== RNF13 (E3 ubiquitin-protein ligase RNF13) in Homo sapiens [O43567] ==

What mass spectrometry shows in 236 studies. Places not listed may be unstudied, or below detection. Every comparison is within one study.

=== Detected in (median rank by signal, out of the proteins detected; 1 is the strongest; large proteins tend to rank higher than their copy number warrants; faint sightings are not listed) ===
retinal pigment epithelium	no. 590 of 7100 (1 study)
iPSC-derived macrophages	no. 930 of 6100 (2 studies, 840 to 1000)
sweat	no. 400 of 920 (2 studies, 380 to 410)
feces	no. 340 of 610 (1 study)
iPSC-derived retinal pigment epithelium	no. 1200 of 7600 (1 study)
melanoma tumor	no. 820 of 2700 (1 study)
cerebrospinal fluid	no. 600 of 1200 (7 studies, 500 to 840)
urine	no. 760 of 1700 (6 studies, 370 to 990)
1321N1 cells	no. 2000 of 11000 (1 study)
feces (microbial community with Homo sapiens)	no. 860 of 1600 (1 study)
melanoma cells	no. 1900 of 7400 (1 study)
induced hepatocytes	no. 1800 of 5900 (1 study)
microglia	no. 2000 of 7200 (1 study)
monocyte-derived macrophages	no. 1900 of 5700 (7 studies, 1000 to 3700)
ARPE-19 cells	no. 2300 of 8300 (1 study)
monocytes	no. 1600 of 2800 (1 study)
stratum corneum	no. 1700 of 3500 (1 study)
patient-derived tumoroids	no. 2400 of 6600 (1 study)
neutrophils	no. 1900 of 3800 (2 studies, 1200 to 2500)
gastric cancer cell lines	no. 2700 of 7500 (1 study)
cultured adipocytes	no. 2400 of 6000 (1 study)
valve interstitial cells	no. 2700 of 7600 (1 study)
VL-17A cells	no. 2500 of 6100 (1 study)
fibroblasts (Homo sapiens with Human betaherpesvirus 5)	no. 2600 of 6900 (1 study)
monocytes (Homo sapiens with Zika virus)	no. 1700 of 2800 (1 study)
LGG275 astrocytoma cells	no. 2400 of 5300 (1 study)
iPSC-derived astrocytes	no. 2800 of 6800 (3 studies, 2300 to 3800)
A549 cells (Homo sapiens with Severe acute respiratory syndrome coronavirus 2)	no. 2600 of 5500 (2 studies, 1700 to 3400)
cardiac fibroblasts	no. 2200 of 3900 (1 study)
proximal tubular epithelial cells	no. 2800 of 6400 (1 study)
dermal fibroblasts	no. 2600 of 5000 (5 studies, 1300 to 5100)
A549-ACE2 cells	no. 2700 of 5700 (1 study)
N/TERT-1 keratinocytes	no. 3000 of 6900 (1 study)
C3A cells	no. 2200 of 3400 (1 study)
THP-1 macrophages	no. 2200 of 3700 (2 studies, 700 to 3800)
COR-L24 cells	no. 3400 of 8500 (1 study)
HGEK-16 gingival keratinocytes (Homo sapiens with Aggregatibacter aphrophilus)	no. 2100 of 3300 (1 study)
A549-ACE2 cells (Homo sapiens with Severe acute respiratory syndrome-related coronavirus)	no. 2800 of 5700 (1 study)
synovial fibroblasts	no. 2400 of 4100 (2 studies, 1300 to 3600)
coronary artery smooth muscle cells	no. 2300 of 3700 (2 studies, 2300 to 2400)
Calu-3 cells	no. 3300 of 7400 (2 studies, 2700 to 3900)
HepG2 cells	no. 3300 of 7300 (5 studies, 2000 to 6500)
A549-ACE2 cells (Homo sapiens with Severe acute respiratory syndrome coronavirus 2)	no. 2900 of 5700 (1 study)
urothelial cells	no. 3400 of 7500 (1 study)
low-grade serous ovarian carcinoma cell lines	no. 2900 of 5500 (1 study)
NB4 cells	no. 2400 of 3800 (1 study)
urothelial cells (Homo sapiens with BK polyomavirus)	no. 3400 of 7500 (1 study)
Calu-3 cells (Homo sapiens with Severe acute respiratory syndrome coronavirus 2)	no. 3500 of 7500 (2 studies, 3400 to 3500)
blood neutrophils	no. 2600 of 4300 (4 studies, 1400 to 2900)
MD55A3 cells	no. 3600 of 7700 (1 study)
skin tumor	no. 3400 of 6500 (1 study)
skin-derived mast cells	no. 2700 of 4100 (1 study)
renal proximal tubular epithelial cells	no. 3700 of 7500 (1 study)
skin fibroblasts	no. 3600 of 7300 (2 studies, 3600 to 3700)
renal proximal tubular epithelial cells (Homo sapiens with BK polyomavirus)	no. 3800 of 7500 (1 study)
keratinocytes	no. 2700 of 4000 (1 study)
22Rv1 cells	no. 3400 of 6000 (2 studies, 3000 to 3700)
gingival fibroblasts (Homo sapiens with Human alphaherpesvirus 1)	no. 3200 of 5200 (1 study)
A549-hACE2 cells	no. 3600 of 6700 (1 study)
Caco-2 cells (Homo sapiens with Severe acute respiratory syndrome coronavirus 2)	no. 3800 of 7400 (1 study)
THP-1 cells	no. 3600 of 6600 (2 studies, 3200 to 4100)
pancreatic duct-like organoids	no. 2900 of 4200 (1 study)
SK-MEL-28 cells	no. 4700 of 11000 (1 study)
HAP1 cells	no. 3900 of 7400 (4 studies, 3300 to 4500)
Caco-2 cells	no. 3800 of 7100 (2 studies, 3600 to 4000)
midbrain organoids	no. 3600 of 6300 (1 study)
OCI-Ly1 cells	no. 4100 of 7900 (1 study)
A549 cells	no. 3800 of 7000 (6 studies, 2900 to 5300)
fibroblasts	no. 3900 of 7000 (2 studies, 2900 to 4800)
VCaP cells	no. 3600 of 6300 (2 studies, 3300 to 4000)
leukemic stem/progenitor cells	no. 4100 of 7800 (1 study)
T-ALL cells	no. 4000 of 7500 (1 study)
articular chondrocytes	no. 3900 of 7200 (1 study)
LS174T cells	no. 3600 of 6000 (1 study)
A549 cells (Homo sapiens with Influenza A virus)	no. 4400 of 8800 (2 studies, 2900 to 5800)
pericytes (Homo sapiens with Severe acute respiratory syndrome coronavirus 2)	no. 3800 of 6500 (1 study)
neural progenitor cells	no. 3800 of 6700 (2 studies)
lung microvascular endothelial cells	no. 3200 of 4600 (1 study)
AML cells	no. 3600 of 6000 (1 study)
A549-hACE2 cells (Homo sapiens with Severe acute respiratory syndrome coronavirus 2)	no. 3800 of 6700 (1 study)
KMS-34 cells	no. 3200 of 4700 (1 study)
iPSC-derived midbrain dopaminergic neurons	no. 3900 of 6800 (2 studies, 3800 to 4000)
iPSC-derived astrocytes (Homo sapiens with JC polyomavirus)	no. 4100 of 7600 (1 study)
MCF-7 cells	no. 4200 of 7600 (6 studies, 490 to 4800)
BE(2)-C cells	no. 4200 of 7400 (1 study)
SH-SY5Y cells	no. 4800 of 9400 (3 studies, 3600 to 6200)
PC-3 cells	no. 3800 of 6000 (2 studies, 3400 to 4300)
peripheral blood leukemia cells	no. 3700 of 5600 (1 study)
RCC4 cells	no. 4000 of 6300 (1 study)
SW1463 cells	no. 4700 of 8600 (1 study)
K029A cells	no. 4100 of 6600 (1 study)
bronchial epithelial cells	no. 3700 of 5500 (1 study)
pericytes (Homo sapiens with Human immunodeficiency virus 1 with Severe acute respiratory syndrome coronavirus 2)	no. 4100 of 6500 (1 study)
MDA-MB-231 cells	no. 5000 of 9300 (3 studies, 4200 to 6000)
RC-K8 cells	no. 4600 of 7800 (1 study)
mobilized peripheral blood CD34+ cells	no. 4700 of 8300 (1 study)
HFFF2 cells	no. 4300 of 6700 (1 study)
choroid plexus organoids	no. 4100 of 6300 (1 study)
peripheral blood mononuclear cells	no. 4000 of 5900 (1 study)
WM239A cells	no. 4500 of 7200 (1 study)
HFFF-TERT fibroblasts	no. 4400 of 7000 (1 study)
colorectal tumor	no. 4700 of 8000 (2 studies, 2700 to 6800)
1BR3-hTERT cells	no. 4600 of 7400 (1 study)
Ramos cells	no. 4400 of 6800 (1 study)
cerebral organoids	no. 4500 of 7300 (2 studies, 3700 to 5300)
HFFF-TERT fibroblasts (Homo sapiens with Vaccinia virus)	no. 4500 of 7200 (1 study)
iPSC-derived neurons	no. 4300 of 6600 (1 study)
pancreatic tumor	no. 4700 of 7600 (1 study)
iPSC-derived neural cells	no. 4900 of 8300 (1 study)
SU.86.86 cells	no. 4800 of 7900 (1 study)
HEK293 cells	no. 4900 of 7900 (6 studies, 900 to 5800)
MIA PaCa-2 cells	no. 5100 of 8600 (1 study)
JJN-3 cells	no. 5100 of 8400 (1 study)
HT-1080 cells	no. 5100 of 8500 (2 studies, 4500 to 5700)
A431 cells	no. 4900 of 7900 (1 study)
pericytes	no. 4500 of 6500 (1 study)
HFFF-TERT fibroblasts (Homo sapiens with human cytomegalovirus)	no. 4800 of 7300 (1 study)
iPSC-derived dopaminergic neurons	no. 5200 of 8800 (1 study)
PANC-1 cells	no. 5200 of 8400 (1 study)
liver	no. 4900 of 7500 (2 studies, 4800 to 5000)
cholangiocytes	no. 4900 of 7500 (1 study)
BT-20 cells	no. 5100 of 8100 (1 study)
BT-549 cells	no. 4800 of 7000 (1 study)
IMR-90 cells	no. 5000 of 7500 (1 study)
kidney tubular epithelial cells	no. 5500 of 9200 (1 study)
Huh7 cells	no. 5500 of 9100 (2 studies, 4900 to 6100)
induced pluripotent stem cells	no. 5400 of 8700 (4 studies, 3200 to 6400)
placenta barrier model	no. 5000 of 7200 (1 study)
fibroblasts (Homo sapiens with Murine respirovirus)	no. 5000 of 7300 (1 study)
iPSC-derived cardiomyocytes	no. 6200 of 11000 (1 study)
SK-MEL-2 cells	no. 5300 of 8000 (1 study)
embryoid bodies	no. 5900 of 9500 (1 study)
MEL202 R625G-DEG cells	no. 5400 of 7900 (1 study)
TT cells	no. 5500 of 8100 (1 study)
lung	no. 6200 of 9800 (2 studies, 5600 to 6800)
NCI-H929 cells	no. 5800 of 8500 (1 study)
LPS141 cells	no. 5700 of 8200 (1 study)
SW480 cells	no. 5900 of 8500 (1 study)
Merkel cell carcinoma xenograft tumor (Homo sapiens with Mus musculus)	no. 6600 of 11000 (1 study)
lymphoma cell lines	no. 6200 of 9100 (1 study)
NCI-H660 cells	no. 6500 of 9500 (1 study)
prostate cancer cells	no. 6600 of 9600 (1 study)
LS180 cells	no. 7200 of 11000 (1 study)

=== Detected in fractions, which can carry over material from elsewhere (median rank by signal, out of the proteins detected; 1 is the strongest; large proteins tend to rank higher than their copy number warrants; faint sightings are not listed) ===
A549 cells, late endosomes (Homo sapiens with Influenza A virus)	no. 660 of 7200 (1 study)
HEK293T cells, lysosomes	no. 480 of 2700 (1 study)
ARPE-19 cells, late endosomes	no. 510 of 2400 (1 study)
K562 cells, lysosomes	no. 700 of 3700 (1 study)
K562 cells, lysosomal insoluble fraction	no. 860 of 3600 (1 study)
NB-EBC1 cells, plasma membrane	no. 1200 of 5000 (1 study)

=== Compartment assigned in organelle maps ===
Golgi apparatus, including endosome and lysosome	HCC827 cells, MCF7 cells, NCI-H322 cells, U251 cells
lysosome	liver, HEK293 cells, SGBS preadipocytes, iNeurons

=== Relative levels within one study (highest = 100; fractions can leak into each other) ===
biliary tract cancer cell lines 100, kidney cancer cell lines 81, skin cancer cell lines 74, pancreas cancer cell lines 71, down to endometrium cancer cell lines 38
LCC2 cells 100, HCC1569 cells 82, BT-549 cells 81, HCC1937 cells 75, down to SK-BR-3 cells 50
HCC1419 cells 100, SUM149PT cells 77, T47D cells 58, HCC38 cells 52, down to MDA-MB-157 cells 39
TALL-104 cells 100, COG-LL-355h cells 75, COG-LL-402h cells 68, COG-LL-394h cells 60, down to NALL-1 cells 28
COR-L24 cells 100, SU.86.86 cells 40, TT cells 26, KYSE-270 cells 12
CAL-33 cells 100, Jurkat cells 64, SK-N-AS cells 51, HEK293T cells 25
fractions of MDA-MB-231 cells: small extracellular vesicles 100, motile vesicles 66, blebbisomes 48, large extracellular vesicles 34

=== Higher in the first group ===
6 Gy irradiation (48 h) vs untreated, in PBRM1 knockout cells, in human 1BR3-hTERT immortalized fibroblasts: 1.5× (n=2)
osteogenic induction for 14 days vs growth medium (day 0), mock control cells, in human ASC/TERT1 adipose-derived mesenchymal stem cells carrying an empty vector: quantified only in mock day 14 (n=3)
osteogenic induction for 14 days vs growth medium (day 0), control shRNA cells, in human ASC/TERT1 adipose-derived mesenchymal stem cells carrying a control shRNA vector: quantified only in shCtrl day 14 (n=3)
leukocyte adhesion deficiency vs healthy, in purified blood neutrophil granulocytes from humans: 2× (n=3)
1% O2 vs 20% O2 for 7 days, in primary human coronary artery endothelial cells cultured for 7 days: quantified only in 1% O2 (n=5)
Torin vs DMSO, in cultured human cells (FamC set): 1.4× (n=4)
STM METTL3 inhibitor vs DMSO, in cultured human cells: 1.4× (n=4)
conversion into adipocyte-like cells vs non-converted fibroblasts, in normal human dermal fibroblasts cultured in vitro: 3.7× (n=6)
14 days of differentiation (PBS) vs undifferentiated, in human neural stem cells differentiated in culture for 14 days vs human neural stem cells in culture: 1.6× (n=3)
late basophilic stage vs proerythroblast/early basophilic stage, in FACS-sorted erythroid cells from in vitro differentiation of human CD34+ hematopoietic stem and progenitor cells: 1.5× (n=4)
polychromatophilic stage vs late basophilic stage, in FACS-sorted erythroid cells from in vitro differentiation of human CD34+ hematopoietic stem and progenitor cells: 3.7× (n=4)
chronic heat stress 39 °C for 1 day vs 37 °C, wild type, in human HEK293T cells: 1.7× (n=3)
chronic heat stress 39 °C for 4 days vs 37 °C, wild type, in human HEK293T cells: 1.8× (n=3)
TSPAN3 overexpression vs CD63 overexpression, in extracellular vesicles from human HEK-293T cells: 2.1× (n=3)
MG132 (from 2 h after infection) vs no MG132, in vaccinia virus infection at 12 h, in human HFFF-TERT fibroblasts: 1.4× (n=3)
Torin2 (24 h) vs DMSO, in human HMC3 microglial cells: 3.3× (n=3)
replicative senescent vs proliferative, in NP-40-insoluble fraction of human IMR90 lung fibroblasts: 2.6× (n=4)
replicative senescent vs proliferative, in NP-40-soluble fraction of human IMR90 lung fibroblasts: 1.5× (n=4)
replicative senescent vs proliferative, both ATP-supplemented, in NP-40-soluble fraction of human IMR90 lung fibroblasts: 1.5× (n=4)
serum starvation (0.01% FBS, 1 day) vs complete medium, in proliferative early-passage human IMR90 lung fibroblasts: 2× (n=3)
induced hepatocytes vs iPSCs, both control, in induced hepatocytes differentiated from human iPSCs in culture vs human induced pluripotent stem cells: 2.5× (n=5)
day 12 vs day 0 of neuronal differentiation, in H9 human embryonic stem cells differentiating into induced neurons by NGN2 induction: 1.5× (n=2)
day 7 of neuronal induction vs undifferentiated iPSCs, in human iPSC-derived cells carrying doxycycline-inducible NGN2, cultured feeder-free: 1.8× (n=3)
day 14 of neuronal induction vs undifferentiated iPSCs, in human iPSC-derived cells carrying doxycycline-inducible NGN2, cultured feeder-free: 2.1× (n=3)
day 17 of differentiation vs day 0, in human induced pluripotent stem cells differentiated into keratinocytes in culture: 1.5× (n=5)
day 13 of differentiation vs day 0 iPSCs, in human Ff-I01 iPSCs differentiated into hepatocyte-like cells in 2D culture: 2.1× (n=3)
day 17 of differentiation vs day 0 iPSCs, in human Ff-I01 iPSCs differentiated into hepatocyte-like cells in 2D culture: 9.3× (n=2)
day 21 of differentiation vs day 0 iPSCs, in human Ff-I01 iPSCs differentiated into hepatocyte-like cells in 2D culture: 8.2× (n=3)
pitavastatin (24 h) vs DMSO, in BRAF-inhibitor resistant cells, in human K029A melanoma cells: 1.6× (n=3)
MYLIP knockdown vs non-targeting control, in lysosomes isolated by Lyso-IP from human K562 CRISPRi cells (total lysosomal extract): 1.4× (n=3)
10 nM R1881 vs ethanol vehicle, in human LNCaP cells grown in charcoal-stripped serum medium: 1.7× (n=3)
FGF2 (24 h) vs control, in human MCF-7 breast cancer cells: 1.6× (n=3)
cisplatin-resistant vs cisplatin-sensitive, in human MDA-MB-231 triple-negative breast cancer cells: quantified only in cisplatin resistant (n=3)
palbociclib (7 days) vs DMSO, in serum-containing medium, in human MDA-MB-231 breast cancer cells: 2.1× (n=2)
palbociclib (7 days) vs DMSO, serum-free medium for the last 24 h, in human MDA-MB-231 breast cancer cells: 1.8× (n=3)
RMC-7977 (168 h) vs DMSO, in human PANC-1 pancreatic cancer cells: 2.7× (n=3)
sotorasib (5 days) vs DMSO, in human pancreatic ductal adenocarcinoma cells: 1.8× (n=3)
day 18 vs day 0 of neuronal induction, 2D culture, in human ReNcell neural stem cells differentiated into neurons: 1.4× (n=2)
differentiation for 10 days vs undifferentiated, wild type, in human SH-SY5Y neuroblastoma cells: 5× (n=3)
EZH2 inhibitor vs DMSO, in human SU-DHL-6 diffuse large B cell lymphoma cells: 1.6× (n=4)
DOT1L inhibitor plus EZH2 inhibitor vs DMSO, in human SU-DHL-6 diffuse large B cell lymphoma cells: 1.8× (n=4)
PMA-differentiated M0 macrophages vs undifferentiated THP-1 monocytes, in PMA-differentiated human THP-1 macrophages vs human THP-1 cells: 1.8× (n=3)
laminar shear stress vs static, in human umbilical vein endothelial cells (HUVEC) cultured under flow or static conditions: 2.2× (n=4)

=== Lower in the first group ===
LPS (24 h) vs untreated, in differentiated polarized monolayers of human ARPE-19 cells: 1.5× (n=3)
3D culture vs 2D culture, in human C3A hepatocellular carcinoma cells: 3× (n=3)
SARS-CoV-2 infection (24 h) vs mock, in human Calu-3 cells: 1.7× (n=3)
alpha variant SARS-CoV-2 (3 days) vs not infected, in human Calu-3 lung adenocarcinoma cells: 1.3× (n=3)
COX6B1 knockout vs wild type, in human HEK293 cells: 1.6× (n=3)
TSPAN2 overexpression vs CD63 overexpression, in extracellular vesicles from human HEK-293T cells: 15× (n=3)
MG132 vs DMSO in cysteine-free medium, in human HEK293T cells: 2.6× (n=4)
MLN4924 vs DMSO in cysteine-free medium, in human HEK293T cells: 1.5× (n=4)
passage 0 vs day 17 of differentiation, in human induced pluripotent stem cells differentiated into keratinocytes in culture: 1.7× (n=5)
IFNγ plus LPS (48 h) vs untreated, in macrophages differentiated from human induced pluripotent stem cells: 1.5× (n=3)
IFNγ plus LPS vs IL-4 (48 h), in macrophages differentiated from human induced pluripotent stem cells: 1.5× (n=3)
chronic BRAF-inhibitor resistant vs parental, both DMSO-treated, in human K029A melanoma cells: 2.6× (n=3)
pitavastatin plus GGPP vs pitavastatin alone, in BRAF-inhibitor resistant cells, in human K029A melanoma cells: 1.4× (n=3)
ATP6V1E1 knockdown vs non-targeting control, in lysosomes isolated by Lyso-IP from human K562 CRISPRi cells (total lysosomal extract): 1.8× (n=3)
LNCaP prostate cancer cells vs benign RWPE-1 cells, both in MEM, in human LNCaP prostate cancer cells vs human RWPE-1 benign prostate epithelial cells: 1.7× (n=3)
human plasma-like medium vs conventional DMEM, both in 2D culture, in human MCF-7 breast cancer cells: 2.1× (n=4)
tamoxifen-resistant (TAMR) vs parental, both serum-starved and unstimulated, in human MCF7 breast cancer cells: 2× (n=3)
interleukin-4 (M2a polarisation) vs M-CSF-only control, in surface proteins of human monocyte-derived macrophages differentiated in culture from CD14+ blood monocytes: 1.7× (n=2)
long-term zinc treatment vs untreated, in human PC-3 prostate cancer cells: quantified only in PC-3 control (n=3)
12 h after enzymatic dissociation vs undissociated monolayer, in human induced pluripotent stem cell-derived retinal pigment epithelium monolayers: 1.5× (n=3)
48 h after enzymatic dissociation vs undissociated monolayer, in human induced pluripotent stem cell-derived retinal pigment epithelium monolayers: 2.2× (n=3)
6 h recovery vs no recovery after 1.75 mM formaldehyde, wild type, in DNA-cross-linked proteins purified (PxP) from human RPE1 cells: quantified only in WT 0 h (n=3)
KSFM vs MEM culture medium in RWPE-1 cells, in human RWPE-1 benign prostate epithelial cells: 1.9× (n=3)
pulmonary tuberculosis vs lung cancer, in urine of adult people: 2× (n=15)

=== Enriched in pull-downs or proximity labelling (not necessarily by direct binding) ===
TMEM192-3xHA vs TMEM192-2xFLAG IP, in parental cells, in lysosome immunoprecipitations from human 293T cells expressing tagged TMEM192: quantified only in PAR HA LysoIP (n=4)
TMEM192-3xHA vs TMEM192-2xFLAG IP, in TECPR2 mutant cells, in lysosome immunoprecipitations from human 293T cells expressing tagged TMEM192: quantified only in MUT HA LysoIP (n=4)
GFP-TSPN6 pull-down vs GFP alone, in anti-GFP pull-downs from human MCF-7 cells overexpressing GFP-tagged proteins vs anti-GFP pull-downs from human MCF-7 cells overexpressing GFP: quantified only in GFP-TSPN6 (n=4)
endocytosed biotinylated capture vs control capture, hypoxia, in streptavidin pull-downs from patient-derived glioblastoma culture U3017MG: quantified only in Endocytosed hypoxia (n=3)
3D spheres enriched for cancer stem cells vs adherent 2D culture, in primary high-grade serous ovarian cancer cells derived from patient ascites and cultured ex vivo: 1.9× (n=10)

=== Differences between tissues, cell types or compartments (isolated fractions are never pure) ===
late vs early endosomes, infected without amphotericin B, in Homo sapiens A549 cells: 5.4× higher (n=3)
isolated cerebral vessels vs bulk cortical tissue, in cortical brain tissue of healthy adult humans: 3.1× lower (n=4)
cultured fibroblasts vs cultured keratinocytes, in Homo sapiens: 24× lower (n=5)
heavy EVs vs small EVs, in conditioned medium of human DiFi colorectal cancer cells grown in a 3D hollow-fiber bioreactor: 7.4× higher (n=4)

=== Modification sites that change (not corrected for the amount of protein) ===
K282 acetylation (O43567): MS-275 (3 µM, 24 h) vs untreated, in human HAP1 cells: 1.3× higher (n=3)
T380 phosphorylation (O43567): PIM3 overexpression vs control, in human liver cancer cells: 1.6× higher (n=3)
T380 phosphorylation (O43567): okadaic acid vs untreated, in human retinal pigment epithelial cells: 1.7× lower (n=3)
T380 phosphorylation (O43567): DYRK1A(WT)-SFB overexpression vs parental, in human RPE-1 retinal pigment epithelial cells: 1.7× higher (n=4)